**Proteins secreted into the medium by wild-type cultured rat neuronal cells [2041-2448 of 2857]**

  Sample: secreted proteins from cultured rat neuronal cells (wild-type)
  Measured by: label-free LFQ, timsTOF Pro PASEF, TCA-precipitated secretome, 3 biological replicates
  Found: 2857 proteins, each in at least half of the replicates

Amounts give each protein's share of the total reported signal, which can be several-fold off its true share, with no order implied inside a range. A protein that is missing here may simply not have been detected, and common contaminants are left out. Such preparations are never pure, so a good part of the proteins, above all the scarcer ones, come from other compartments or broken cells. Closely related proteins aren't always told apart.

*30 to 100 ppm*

  6430548M08Rikl
  Aak1
  Aasdhppt
  Abcf2
  Abraxas2
  Acap2
  Acin1
  Acox1
  Actr3b
  Adissp
  Ag2
  Aida
  Akr7a2
  Amph
  Amz2
  Anapc1
  Anapc4
  Anapc5
  Ankmy2
  Ap1m2
  Apc
  Araf
  Arhgef12
  Arhgef28
  Armt1
  As3mt
  Atg3
  Atp2b2
  Atp6v1h
  B3gat3
  Bles03
  Boc
  Bphl
  Braf
  Brcc3
  Bud31
  Camk2g
  Camsap2
  Card9
  Castor2
  Cbx5
  Cc2d1b
  Ccar1
  Ccar2
  Ccdc93
  Ccs
  Cd2bp2
  Cdc42bpa
  Cdk1
  Cdk4
  Cemip2
  Cherp
  Chm
  Chmp4b
  Chn1
  Clasp1
  Clasp2
  Cnn3
  Cnot3
  Cobll1
  Cops7b
  Cpox
  Cpsf1
  Csde1
  Ctnnbl1
  Cyb5r3
  Dab2ip
  Dbn1
  Dcaf8
  Dcn
  Dcun1d1
  Ddhd2
  Dhfr
  Dhps
  Dhx38
  Dip2c
  Dnajb4
  Dnajc9
  Dock1
  Dock5
  Dpyd
  Dtx3l
  Dusp12
  Efemp1
  Efhd2
  Efl1
  Eif2b2
  Eif2b4
  Eif2b5
  Eif4e2
  Elavl4
  Epb41
  Eps15
  Exoc1
  Exoc6
  Exoc8
  Exosc5
  Exosc8
  Fam114a2
  Fam120a
  Fam3a
  Fam50a
  Fam91a1
  Fam98a
  Fam98b
  Fbxo7
  Fchsd1
  Fkbp5
  Fkbp7
  Flii
  Fmod
  Fmr1
  Fth1
  Fxr1
  Galc
  Galt
  Gatd1
  Gga1
  Glrx2
  Gna13
  Gnl1
  Grk2
  Gtf2e1
  Hectd1
  Herc4
  Hmox2
  Hnrnpul1
  Hs1bp3
  Hsd17b10
  Hspbp1
  Htatip2
  Huwe1
  Iars2
  Icam1
  Ilkap
  Ipo11
  Ipo8
  Irf6
  Irs2
  Itch
  Itsn2
  Jpt2
  Kif17
  Kifbp
  Lemd3
  Lingo3
  Lrp1
  Lrrc47
  Lrrc59
  Lrsam1
  Lsm12
  Lss
  Ltbp4
  Macf1
  Mapk14
  Marcksl1
  Mcm6
  Mcmbp
  Mdga1
  Mindy2
  Mmp10
  Mob1a
  Mob4
  Mon2
  Mpp1
  Mprip
  Mpst
  Mtmr6
  Mtor
  Mvb12a
  Mycbp2
  Naa16
  Ncoa7
  Ncstn
  Ndel1/Nde1
  Ndrg1
  Nell2
  Nif3l1
  Nle1
  Nmi
  Nptxr
  Nradd
  Nub1
  Nubp1
  Nup153
  Nup37
  Nup54
  Oat
  Ogfr
  Oplah
  Pag1
  Pc
  Pcdhb15
  Pcdhga1
  Pcdhgc3
  Pcsk1n
  Pik3r4
  Pip5k1a
  Pkn1
  Pkn2
  Plcxd3
  Pmm2
  Pnma2
  Polr1b
  Polr1c
  Polr2b
  Ppat
  Ppfia2
  Ppp2r5e
  Ppwd1
  Prex1
  Prkaa1
  Prkci
  Prmt9
  Prpf3
  Prune2
  Ptgr3
  Ptpn6
  Ptpn9
  Pwp1
  Rab3a
  Rab4a
  Rabep1
  Rabepk
  Rabggtb
  Racgap1
  Rae1
  Ralgapb
  Rap2c
  Rbbp6
  Rcor1
  Rdh11
  Renbp
  Rhoq
  Rida
  Ripor1
  Rnf114
  Rp2
  Rpl35a
  Rps19
  Rraga/RragB
  RT1-CE2
  Rufy3
  Safb
  Sar1b
  Sdf4
  Sec22b
  Sec24b
  Sema6a
  Setd7
  Sf3b5
  Sgip1
  Sh3gl3
  Shoc2
  Sirt2
  Slc7a6
  Smarce1
  Smpd3
  Sms
  Sncb
  Snrpb2
  Snrpf
  Sorbs1
  Spg21
  Spr
  Spryd7
  Sra1
  Srgap2
  Srp54
  Srp72
  Srrt
  Srsf6
  Srxn1
  St14
  Stambp
  Stard4
  Stat1
  Stat3
  Stat5b/Stat5a
  Strbp
  Stx2
  Stx7
  Stxbp2
  Syn1
  Syt5
  Tax1bp3
  Tbc1d23
  Thrap3
  Tle3
  Tmed4
  Tnpo2
  Tom1
  Tomm34
  Tor1b
  Tor4a
  Tp53rkb
  Tra2b
  Trappc11
  Trappc2l
  Trappc8
  Trio
  Tspan14
  Twf2
  Tyms
  Ube2h
  Ube4b
  Uchl5
  Unc45a
  Uprt
  Usp47
  Vps13a
  Vps26c
  Vps35l
  Vwa1
  Wdhd1
  Wdr11
  Wdr20
  Wdr26
  Wdr44
  Wdr47
  Wdr48
  Wdr54
  Wnk1
  Xpo5
  Xrcc6
  Xrn2
  Ylpm1
  Zc3h15
  Zfpl1
  Zfr
  Zwint

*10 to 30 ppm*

  Abhd11
  Adipor1
  Atp7a
  Cluh
  Cpsf6
  Cyp20a1
  Dennd10
  Dlgap4
  Dsp
  Elp2
  Enpp4
  Exosc7
  Gale
  Galns
  Ganc
  Gbf1
  Golga2
  Golga3
  Golm1
  Hdac1
  Hhipl1
  Igf2r
  Itm2c
  Lrig2
  Lypla2
  Mapkapk2
  Mark3
  Mecp2
  Msto1
  Mtpn
  Ngfr
  Nhlrc3
  Nipsnap3b
  Osbpl9
  Oxct1
  Papola
  Pck2
  Pdcd2
  Pdcl3
  Pfdn4
  Pkp3
  Plcg1
  Pnkp
  Polr2h
  Rab27a
  Rad23a
  Ranbp6
  Rasa2
  Rpusd2
  RT1-A1b
  Scg5
  Scn7a
  Setd3
  Sh3glb2
  Slc25a5
  Slc2a1
  Slc4a8
  Smc3
  Src
  St6galnac2
  Stat6
  Stc2
  Surf2
  Swap70
  Tapbp
  Tjp1
  Tmx4
  Trmt10a
  Txndc9
  U2surp
  Ubl4a
  Ubtf
  Vps25
  Vps53
  Wdr6
  Wnt5a
  Xpo4